Title: Sus scrofa LDB3, LIM domain binding 3

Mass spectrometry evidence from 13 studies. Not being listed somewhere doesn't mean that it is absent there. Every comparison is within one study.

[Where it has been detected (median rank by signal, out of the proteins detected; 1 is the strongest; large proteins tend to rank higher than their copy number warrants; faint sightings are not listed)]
• right ventricle: rank 32 of 5000 (1 study)
• right atrium: rank 40 of 5200 (1 study)
• left ventricle: rank 40 of 5000 (1 study)
• skeletal muscle: rank 17 of 780 (1 study)
• left atrium: rank 46 of 5200 (1 study)
• skeletal muscle: rank 30 of 1900 (2 studies, 23 to 36)
• heart: rank 62 of 2400 (1 study)
• heart left ventricle: rank 79 of 2400 (2 studies, 33 to 120)
• fermented sausage (Sus scrofa with Lactococcus lactis): rank 120 of 1900 (1 study)
• artery: rank 490 of 2100 (1 study)
• lung: rank 2400 of 6100 (1 study)
• lung: rank 2200 of 4600 (1 study)
• lung lower lobe: rank 2100 of 3200 (1 study)

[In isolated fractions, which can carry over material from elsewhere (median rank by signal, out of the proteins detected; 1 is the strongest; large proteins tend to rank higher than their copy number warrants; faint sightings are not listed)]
• meat exudate, peptides below 10 kDa: rank 2 of 99 (1 study)
• heart, extracellular matrix: rank 22 of 530 (1 study)
• artery, decellularized extracellular matrix: rank 540 of 2400 (1 study)

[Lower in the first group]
• storage at -2 C for 25 days vs fresh, in exudate from pork longissimus lumborum muscle, peptides below 10 kDa: 53-fold (n=3)
• storage at 4 C for 15 days vs fresh, in exudate from pork longissimus lumborum muscle, peptides below 10 kDa: 56-fold (n=3)
• storage at 10 C for 72 hours vs fresh, in exudate from pork longissimus lumborum muscle, peptides below 10 kDa: 3.2-fold (n=3)
• storage at 25 C for 15 hours vs fresh, in exudate from pork longissimus lumborum muscle, peptides below 10 kDa: 8.4-fold (n=3)
• Duchenne muscular dystrophy model (DMD exon 52 deletion) vs wild type, in skeletal muscle (tibialis cranialis) of 3.5-month-old pigs: 2.4-fold (n=3)